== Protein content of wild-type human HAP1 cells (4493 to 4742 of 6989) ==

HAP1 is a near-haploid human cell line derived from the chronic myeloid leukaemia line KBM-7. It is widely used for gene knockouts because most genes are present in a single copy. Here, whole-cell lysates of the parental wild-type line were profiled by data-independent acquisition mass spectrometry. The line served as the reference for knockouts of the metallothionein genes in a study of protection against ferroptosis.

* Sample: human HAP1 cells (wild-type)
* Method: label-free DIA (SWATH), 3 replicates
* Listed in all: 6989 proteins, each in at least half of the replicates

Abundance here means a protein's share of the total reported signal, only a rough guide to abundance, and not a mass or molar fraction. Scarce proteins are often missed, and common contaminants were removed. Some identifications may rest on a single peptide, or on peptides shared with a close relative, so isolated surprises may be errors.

* Major facilitator superfamily domain-containing protein 10 (MFSD10) [Q14728]	21 ppm
* Complement C3 (C3) [P01024]	21 ppm
* Multiple myeloma tumor-associated protein 2 (MMTAG2) [Q9BU76]	21 ppm
* Integrator complex subunit 10 (INTS10) [Q9NVR2]	21 ppm
* Twisted gastrulation protein homolog 1 (TWSG1) [Q9GZX9]	21 ppm
* Aminopeptidase N (ANPEP) [P15144]	21 ppm
* Putative pre-mRNA-splicing factor ATP-dependent RNA helicase DHX32 (DHX32) [Q7L7V1]	21 ppm
* Syndetin (VPS50) [Q96JG6]	21 ppm
* Protein phosphatase 1 regulatory subunit 21 (PPP1R21) [Q6ZMI0]	21 ppm
* Antiviral innate immune response receptor RIG-I (RIGI) [O95786]	21 ppm
* Mediator of RNA polymerase II transcription subunit 12 (MED12) [Q93074]	21 ppm
* 5-oxoprolinase (OPLAH) [O14841]	21 ppm
* Ras-related protein Rab-2B (RAB2B) [Q8WUD1]	21 ppm
* C-type lectin domain family 4 member G (CLEC4G) [Q6UXB4]	21 ppm
* Amyloid-beta precursor protein (APP) [P05067]	21 ppm
* Proteasome assembly chaperone 4 (PSMG4) [Q5JS54]	21 ppm
* CAAX prenyl protease 2 (RCE1) [Q9Y256]	20 ppm
* Amine oxidase [flavin-containing] A (MAOA) [P21397]	20 ppm
* Homeobox protein Nkx-2.1 (NKX2-1) [P43699]	20 ppm
* SIN3-HDAC complex-associated factor (SINHCAF) [Q9NP50]	20 ppm
* High mobility group nucleosome-binding domain-containing protein 5 (HMGN5) [P82970]	20 ppm
* 5'-nucleotidase domain-containing protein 3 (NT5DC3) [Q86UY8]	20 ppm
* Target of Myb1 membrane trafficking protein (TOM1) [O60784]	20 ppm
* NHS-like protein 1 (NHSL1) [Q5SYE7]	20 ppm
* Anaphase-promoting complex subunit 10 (ANAPC10) [Q9UM13]	20 ppm
* Signal-induced proliferation-associated protein 1 (SIPA1) [Q96FS4]	20 ppm
* Galectin-7 (LGALS7) [P47929]	20 ppm, found in 2 of 3
* GRIP and coiled-coil domain-containing protein 1 (GCC1) [Q96CN9]	20 ppm
* PR domain zinc finger protein 10 (PRDM10) [Q9NQV6]	20 ppm
* Protocadherin-16 (DCHS1) [Q96JQ0]	20 ppm
* DmX-like protein 1 (DMXL1) [Q9Y485]	20 ppm
* Guanine nucleotide-binding protein G(I)/G(S)/G(O) subunit gamma-10 (GNG10) [P50151]	20 ppm, found in 2 of 3
* DISP complex protein LRCH3 (LRCH3) [Q96II8]	20 ppm
* Ankyrin repeat and MYND domain-containing protein 2 (ANKMY2) [Q8IV38]	20 ppm
* Sin3 histone deacetylase corepressor complex component SDS3 (SUDS3) [Q9H7L9]	20 ppm
* Lysine-specific demethylase 4A (KDM4A) [O75164]	20 ppm
* Synaptotagmin-2 (SYT2) [Q8N9I0]	20 ppm
* Trafficking protein particle complex subunit 12 (TRAPPC12) [Q8WVT3]	20 ppm
* Collagen alpha-1(XVIII) chain (COL18A1) [P39060]	20 ppm
* POZ-, AT hook-, and zinc finger-containing protein 1 (PATZ1) [Q9HBE1]	20 ppm
* S-adenosyl-L-methionine-dependent tRNA 4-demethylwyosine synthase TYW1 (TYW1) [Q9NV66]	20 ppm
* Muskelin (MKLN1) [Q9UL63]	20 ppm
* RB1-inducible coiled-coil protein 1 (RB1CC1) [Q8TDY2]	20 ppm
* Integrator complex subunit 14 (INTS14) [Q96SY0]	20 ppm
* Engulfment and cell motility protein 2 (ELMO2) [Q96JJ3]	20 ppm
* Carbonic anhydrase 5B, mitochondrial (CA5B) [Q9Y2D0]	20 ppm
* Endoribonuclease YbeY (YBEY) [P58557]	20 ppm
* Kelch repeat and BTB domain-containing protein 11 (KBTBD11) [O94819]	20 ppm
* BLOC-1-related complex subunit 6 (BORCS6) [Q96GS4]	20 ppm
* Archaemetzincin-2 (AMZ2) [Q86W34]	20 ppm
* Charged multivesicular body protein 5 (CHMP5) [Q9NZZ3]	20 ppm
* Reticulon-2 (RTN2) [O75298]	20 ppm
* Inositol hexakisphosphate and diphosphoinositol-pentakisphosphate kinase 2 (PPIP5K2) [O43314]	20 ppm
* General transcription factor IIH subunit 3 (GTF2H3) [Q13889]	20 ppm
* Sister chromatid cohesion protein DCC1 (DSCC1) [Q9BVC3]	20 ppm
* Ryanodine receptor 3 (RYR3) [Q15413]	20 ppm
* IQ calmodulin-binding motif-containing protein 1 (IQCB1) [Q15051]	20 ppm
* GTP-binding protein 8 (GTPBP8) [Q8N3Z3]	20 ppm
* Golgi phosphoprotein 3-like (GOLPH3L) [Q9H4A5]	20 ppm
* DNA topoisomerase 3-beta-1 (TOP3B) [O95985]	20 ppm
* Extracellular matrix protein 1 (ECM1) [Q16610]	20 ppm, found in 2 of 3
* Zinc finger HIT domain-containing protein 2 (ZNHIT2) [Q9UHR6]	20 ppm
* Integrin beta-5 (ITGB5) [P18084]	20 ppm
* tRNA selenocysteine 1-associated protein 1 (TRNAU1AP) [Q9NX07]	20 ppm
* Ubiquitin carboxyl-terminal hydrolase 34 (USP34) [Q70CQ2]	20 ppm
* Sulfite oxidase, mitochondrial (SUOX) [P51687]	20 ppm
* Calmodulin-regulated spectrin-associated protein 2 (CAMSAP2) [Q08AD1]	20 ppm
* Cullin-associated NEDD8-dissociated protein 2 (CAND2) [O75155]	20 ppm
* Histone-lysine N-methyltransferase SETDB1 (SETDB1) [Q15047]	20 ppm
* Ceramide synthase 6 (CERS6) [Q6ZMG9]	20 ppm
* Branched-chain alpha-ketoacid dehydrogenase kinase (BCKDK) [O14874]	20 ppm
* Integrator complex subunit 4 (INTS4) [Q96HW7]	20 ppm
* Hyccin (HYCC1) [Q9BYI3]	20 ppm
* Large ribosomal subunit protein mL62 (MRPL58) [Q14197]	20 ppm
* Myotubularin-related protein 12 (MTMR12) [Q9C0I1]	20 ppm
* DnaJ homolog subfamily B member 12 (DNAJB12) [Q9NXW2]	20 ppm
* DNA (cytosine-5)-methyltransferase 3A (DNMT3A) [Q9Y6K1]	20 ppm
* HAUS augmin-like complex subunit 3 (HAUS3) [Q68CZ6]	20 ppm
* Sialidase-1 (NEU1) [Q99519]	20 ppm
* Serine/threonine-protein kinase SIK3 (SIK3) [Q9Y2K2]	20 ppm
* Homer protein homolog 1 (HOMER1) [Q86YM7]	20 ppm
* Nuclear protein AMMECR1 (AMMECR1) [Q9Y4X0]	20 ppm
* Membrane cofactor protein (CD46) [P15529]	20 ppm
* Proton-coupled zinc antiporter SLC30A9, mitochondrial (SLC30A9) [Q6PML9]	20 ppm
* Mitochondrial thiamine pyrophosphate carrier (SLC25A19) [Q9HC21]	20 ppm
* Kinesin light chain 3 (KLC3) [Q6P597]	20 ppm
* Glucocorticoid-induced transcript 1 protein (GLCCI1) [Q86VQ1]	20 ppm
* Nucleoside diphosphate kinase 3 (NME3) [Q13232]	20 ppm
* DNA-directed RNA polymerase III subunit RPC8 (POLR3H) [Q9Y535]	20 ppm
* Sodium bicarbonate cotransporter 3 (SLC4A7) [Q9Y6M7]	20 ppm
* SHC-transforming protein 1 (SHC1) [P29353]	20 ppm
* RNA-binding protein 33 (RBM33) [Q96EV2]	20 ppm
* KH domain-containing, RNA-binding, signal transduction-associated protein 3 (KHDRBS3) [O75525]	20 ppm
* G patch domain-containing protein 4 (GPATCH4) [Q5T3I0]	20 ppm
* LisH domain-containing protein ARMC9 (ARMC9) [Q7Z3E5]	20 ppm
* High affinity cAMP-specific and IBMX-insensitive 3',5'-cyclic phosphodiesterase 8A (PDE8A) [O60658]	20 ppm
* Casein kinase I isoform gamma-1 (CSNK1G1) [Q9HCP0]	20 ppm
* Required for meiotic nuclear division protein 1 homolog (RMND1) [Q9NWS8]	20 ppm
* Sarcolemmal membrane-associated protein (SLMAP) [Q14BN4]	20 ppm
* Multiple PDZ domain protein (MPDZ) [O75970]	20 ppm
* Zinc finger homeobox protein 3 (ZFHX3) [Q15911]	20 ppm
* Protein downstream neighbor of Son (DONSON) [Q9NYP3]	20 ppm
* Serine/threonine-protein kinase ULK3 (ULK3) [Q6PHR2]	20 ppm
* M-phase inducer phosphatase 3 (CDC25C) [P30307]	20 ppm
* Peregrin (BRPF1) [P55201]	20 ppm
* Galectin-3 (LGALS3) [P17931]	20 ppm
* Serine racemase (SRR) [Q9GZT4]	20 ppm
* Checkpoint protein HUS1 (HUS1) [O60921]	20 ppm
* Neuron navigator 1 (NAV1) [Q8NEY1]	20 ppm
* Dynein axonemal assembly factor 10 (DNAAF10) [Q96MX6]	20 ppm
* Nucleobindin-2 (NUCB2) [P80303]	20 ppm
* Integrin alpha-5 (ITGA5) [P08648]	20 ppm
* Protein-L-isoaspartate O-methyltransferase domain-containing protein 2 (PCMTD2) [Q9NV79]	19 ppm
* Mitotic-spindle organizing protein 2B (MZT2B) [Q6NZ67]	19 ppm
* DNA repair protein complementing XP-C cells (XPC) [Q01831]	19 ppm
* Peroxisomal 2,4-dienoyl-CoA reductase [(3E)-enoyl-CoA-producing] (DECR2) [Q9NUI1]	19 ppm
* E3 SUMO-protein ligase PIAS4 (PIAS4) [Q8N2W9]	19 ppm
* Numb-like protein (NUMBL) [Q9Y6R0]	19 ppm
* Endogenous retrovirus group K member 24 Gag polyprotein (ERVK-24) [P63145]	19 ppm
* Lysine-rich nucleolar protein 1 (KNOP1) [Q1ED39]	19 ppm
* rRNA N(6)-adenosine-methyltransferase ZCCHC4 (ZCCHC4) [Q9H5U6]	19 ppm
* Max-interacting protein 1 (MXI1) [P50539]	19 ppm
* Immediate early response 3-interacting protein 1 (IER3IP1) [Q9Y5U9]	19 ppm
* Zinc finger protein AEBP2 (AEBP2) [Q6ZN18]	19 ppm
* Serine/threonine-protein kinase greatwall (MASTL) [Q96GX5]	19 ppm
* Protein PALS1 (PALS1) [Q8N3R9]	19 ppm
* Constitutive coactivator of peroxisome proliferator-activated receptor gamma (FAM120B) [Q96EK7]	19 ppm
* Mediator of RNA polymerase II transcription subunit 27 (MED27) [Q6P2C8]	19 ppm
* Protein TANC2 (TANC2) [Q9HCD6]	19 ppm
* Breast cancer anti-estrogen resistance protein 1 (BCAR1) [P56945]	19 ppm
* Tuberin (TSC2) [P49815]	19 ppm
* Calcium/calmodulin-dependent protein kinase type 1D (CAMK1D) [Q8IU85]	19 ppm
* Serine/threonine-protein kinase VRK3 (VRK3) [Q8IV63]	19 ppm
* Structural maintenance of chromosomes protein 6 (SMC6) [Q96SB8]	19 ppm
* Protein tweety homolog 3 (TTYH3) [Q9C0H2]	19 ppm
* EPM2A-interacting protein 1 (EPM2AIP1) [Q7L775]	19 ppm
* Chromobox protein homolog 2 (CBX2) [Q14781]	19 ppm
* Sphingomyelin phosphodiesterase (SMPD1) [P17405]	19 ppm
* mRNA export factor GLE1 (GLE1) [Q53GS7]	19 ppm
* Quinone oxidoreductase PIG3 (TP53I3) [Q53FA7]	19 ppm
* E3 ubiquitin-protein ligase UHRF2 (UHRF2) [Q96PU4]	19 ppm
* Small VCP/p97-interacting protein (SVIP) [Q8NHG7]	19 ppm
* A-kinase anchor protein 17A (AKAP17A) [Q02040]	19 ppm
* Phytanoyl-CoA dioxygenase, peroxisomal (PHYH) [O14832]	19 ppm
* Exopolyphosphatase PRUNE1 (PRUNE1) [Q86TP1]	19 ppm
* BAG family molecular chaperone regulator 1 (BAG1) [Q99933]	19 ppm
* Kinesin-like protein KIF9 (KIF9) [Q9HAQ2]	19 ppm
* AFG2-interacting ribosome maturation factor (AIRIM) [Q9NX04]	19 ppm
* LIM domain-containing protein 1 (LIMD1) [Q9UGP4]	19 ppm
* GDP-Man:Man(3)GlcNAc(2)-PP-Dol alpha-1,2-mannosyltransferase (ALG11) [Q2TAA5]	19 ppm
* Costars family protein ABRACL (ABRACL) [Q9P1F3]	19 ppm
* ATP-dependent translocase ABCB1 (ABCB1) [P08183]	19 ppm
* Inositol-trisphosphate 3-kinase B (ITPKB) [P27987]	19 ppm
* Tubulin--tyrosine ligase (TTL) [Q8NG68]	19 ppm
* Optineurin (OPTN) [Q96CV9]	19 ppm
* Carbonic anhydrase 13 (CA13) [Q8N1Q1]	19 ppm
* Phosphatidylinositol 5-phosphate 4-kinase type-2 alpha (PIP4K2A) [P48426]	19 ppm
* RecQ-mediated genome instability protein 1 (RMI1) [Q9H9A7]	19 ppm
* Protein O-mannosyl-transferase TMTC3 (TMTC3) [Q6ZXV5]	19 ppm
* Pre-mRNA-splicing factor 18 (PRPF18) [Q99633]	19 ppm
* Late secretory pathway protein AVL9 homolog (AVL9) [Q8NBF6]	19 ppm
* Xyloside xylosyltransferase 1 (XXYLT1) [Q8NBI6]	19 ppm
* Myotrophin (MTPN) [P58546]	19 ppm
* Vesicle transport through interaction with t-SNAREs homolog 1A (VTI1A) [Q96AJ9]	19 ppm
* Transmembrane protein 223 (TMEM223) [A0PJW6]	19 ppm
* Baculoviral IAP repeat-containing protein 2 (BIRC2) [Q13490]	19 ppm
* UDP-N-acetylglucosamine--dolichyl-phosphate N-acetylglucosaminephosphotransferase (DPAGT1) [Q9H3H5]	19 ppm
* Calcium uptake protein 2, mitochondrial (MICU2) [Q8IYU8]	19 ppm
* 2-aminoethanethiol dioxygenase (ADO) [Q96SZ5]	19 ppm
* Syntaxin-18 (STX18) [Q9P2W9]	19 ppm
* Cathepsin L2 (CTSV) [O60911]	19 ppm
* Platelet glycoprotein 4 (CD36) [P16671]	19 ppm
* PRELI domain-containing protein 1, mitochondrial (PRELID1) [Q9Y255]	19 ppm
* Deoxyguanosine kinase, mitochondrial (DGUOK) [Q16854]	19 ppm
* Alpha-catulin (CTNNAL1) [Q9UBT7]	19 ppm
* Glutaminyl-peptide cyclotransferase-like protein (QPCTL) [Q9NXS2]	19 ppm
* BCL2/adenovirus E1B 19 kDa protein-interacting protein 2 (BNIP2) [Q12982]	19 ppm
* Dynamin-binding protein (DNMBP) [Q6XZF7]	19 ppm
* TATA element modulatory factor (TMF1) [P82094]	19 ppm
* 5-taurinomethyluridine-[tRNA] synthase subunit GTPB3, mitochondrial (GTPBP3) [Q969Y2]	19 ppm
* Protein FMC1 homolog (FMC1) [Q96HJ9]	19 ppm
* Small ribosomal subunit protein bS1m (MRPS28) [Q9Y2Q9]	19 ppm
* Protein TALPID3 (KIAA0586) [Q9BVV6]	19 ppm, found in 2 of 3
* Histone H1t (H1-6) [P22492]	19 ppm
* Thialysine N-epsilon-acetyltransferase (SAT2) [Q96F10]	19 ppm
* Histamine N-methyltransferase (HNMT) [P50135]	19 ppm
* Zinc finger protein 148 (ZNF148) [Q9UQR1]	19 ppm
* Pleckstrin homology domain-containing family F member 1 (PLEKHF1) [Q96S99]	19 ppm
* Ceroid-lipofuscinosis neuronal protein 6 (CLN6) [Q9NWW5]	19 ppm
* Glycerophosphocholine phosphodiesterase GPCPD1 (GPCPD1) [Q9NPB8]	19 ppm
* Sorting nexin-33 (SNX33) [Q8WV41]	19 ppm
* ATP-dependent DNA helicase Q4 (RECQL4) [O94761]	19 ppm
* Jupiter microtubule associated homolog 2 (JPT2) [Q9H910]	19 ppm
* Glutamine-dependent NAD(+) synthetase (NADSYN1) [Q6IA69]	19 ppm
* Cell adhesion molecule 4 (CADM4) [Q8NFZ8]	19 ppm
* Filamin-binding LIM protein 1 (FBLIM1) [Q8WUP2]	19 ppm
* Protein UXT (UXT) [Q9UBK9]	19 ppm
* Vascular endothelial zinc finger 1 (VEZF1) [Q14119]	19 ppm
* Up-regulator of cell proliferation (URGCP) [Q8TCY9]	19 ppm
* NADH dehydrogenase [ubiquinone] 1 alpha subcomplex subunit 8 (NDUFA8) [P51970]	19 ppm
* Constitutive coactivator of PPAR-gamma-like protein 2 (FAM120C) [Q9NX05]	19 ppm
* Putative HLA class I histocompatibility antigen, alpha chain H (HLA-H) [P01893]	19 ppm
* Ral GTPase-activating protein subunit beta (RALGAPB) [Q86X10]	19 ppm
* H(+)/Cl(-) exchange transporter 7 (CLCN7) [P51798]	19 ppm
* Tubulin-specific chaperone A (TBCA) [O75347]	19 ppm
* Trafficking protein particle complex subunit 6B (TRAPPC6B) [Q86SZ2]	19 ppm
* WD repeat-containing protein 81 (WDR81) [Q562E7]	19 ppm
* Serine/threonine-protein kinase 10 (STK10) [O94804]	19 ppm
* Conserved oligomeric Golgi complex subunit 8 (COG8) [Q96MW5]	19 ppm
* Sodium-coupled neutral amino acid symporter 2 (SLC38A2) [Q96QD8]	19 ppm
* 3-oxoacyl-[acyl-carrier-protein] synthase, mitochondrial (OXSM) [Q9NWU1]	19 ppm
* Disabled homolog 2-interacting protein (DAB2IP) [Q5VWQ8]	19 ppm
* Echinoderm microtubule-associated protein-like 3 (EML3) [Q32P44]	19 ppm
* CDKN2AIP N-terminal-like protein (CDKN2AIPNL) [Q96HQ2]	19 ppm
* Mitochondrial inner membrane m-AAA protease component paraplegin (SPG7) [Q9UQ90]	19 ppm
* Beta-galactosidase-1-like protein 2 (GLB1L2) [Q8IW92]	19 ppm
* Arf-GAP with GTPase, ANK repeat and PH domain-containing protein 3 (AGAP3) [Q96P47]	19 ppm
* Testis-specific Y-encoded-like protein 1 (TSPYL1) [Q9H0U9]	19 ppm
* Serine/threonine-protein phosphatase 2A 55 kDa regulatory subunit B delta isoform (PPP2R2D) [Q66LE6]	19 ppm
* Syntaxin-6 (STX6) [O43752]	19 ppm
* Splicing factor YJU2 (YJU2) [Q9BW85]	19 ppm
* Epidermal growth factor receptor kinase substrate 8-like protein 2 (EPS8L2) [Q9H6S3]	19 ppm
* tRNA-splicing endonuclease subunit Sen54 (TSEN54) [Q7Z6J9]	19 ppm
* Trimeric intracellular cation channel type B (TMEM38B) [Q9NVV0]	19 ppm
* Autophagy protein 5 (ATG5) [Q9H1Y0]	19 ppm
* Alpha-1,3/1,6-mannosyltransferase ALG2 (ALG2) [Q9H553]	19 ppm
* Transcription termination factor 4, mitochondrial (MTERF4) [Q7Z6M4]	19 ppm
* AN1-type zinc finger protein 1 (ZFAND1) [Q8TCF1]	19 ppm
* Protein furry homolog-like (FRYL) [O94915]	19 ppm
* Serine/threonine-protein kinase BRSK2 (BRSK2) [Q8IWQ3]	18 ppm
* Nicotinate-nucleotide pyrophosphorylase [carboxylating] (QPRT) [Q15274]	18 ppm
* F-box/WD repeat-containing protein 11 (FBXW11) [Q9UKB1]	18 ppm
* Mitochondrial cardiolipin hydrolase (PLD6) [Q8N2A8]	18 ppm
* Mitogen-activated protein kinase kinase kinase 4 (MAP3K4) [Q9Y6R4]	18 ppm
* Pre-rRNA-processing protein TSR2 homolog (TSR2) [Q969E8]	18 ppm
* Ubiquitin carboxyl-terminal hydrolase BAP1 (BAP1) [Q92560]	18 ppm
* General transcription factor IIF subunit 1 (GTF2F1) [P35269]	18 ppm
* Proto-oncogene c-Rel (REL) [Q04864]	18 ppm
* OTU domain-containing protein 7B (OTUD7B) [Q6GQQ9]	18 ppm
* Integral membrane protein 2C (ITM2C) [Q9NQX7]	18 ppm
* Pantothenate kinase 2, mitochondrial (PANK2) [Q9BZ23]	18 ppm
* Thioredoxin domain-containing protein 15 (TXNDC15) [Q96J42]	18 ppm
* Metal transporter CNNM4 (CNNM4) [Q6P4Q7]	18 ppm
* Arf-GAP with GTPase, ANK repeat and PH domain-containing protein 1 (AGAP1) [Q9UPQ3]	18 ppm
* Sideroflexin-3 (SFXN3) [Q9BWM7]	18 ppm
* Protein FAM117B (FAM117B) [Q6P1L5]	18 ppm
* Bridge-like lipid transfer protein family member 3A (BLTP3A) [Q6BDS2]	18 ppm
* Retinoic acid-induced protein 1 (RAI1) [Q7Z5J4]	18 ppm
* Serine/threonine-protein phosphatase 6 regulatory ankyrin repeat subunit C (ANKRD52) [Q8NB46]	18 ppm
* PDZ domain-containing protein 8 (PDZD8) [Q8NEN9]	18 ppm